== TBC1D23, TBC1 domain family member 23 in Sus scrofa ==

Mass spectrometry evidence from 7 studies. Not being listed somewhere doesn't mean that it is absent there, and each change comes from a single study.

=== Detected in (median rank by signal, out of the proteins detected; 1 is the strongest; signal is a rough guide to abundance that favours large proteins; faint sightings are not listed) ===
- pancreas [#2400 of 6500 (2 studies, 2100 to 2800)]
- cecum [#2200 of 3500 (1 study)]
- pancreatic ductal organoids [#3500 of 8300 (1 study)]
- anterior pituitary cells [#3700 of 6400 (1 study)]
- lung [#3700 of 6100 (1 study)]
- longissimus dorsi muscle [#3500 of 5100 (1 study)]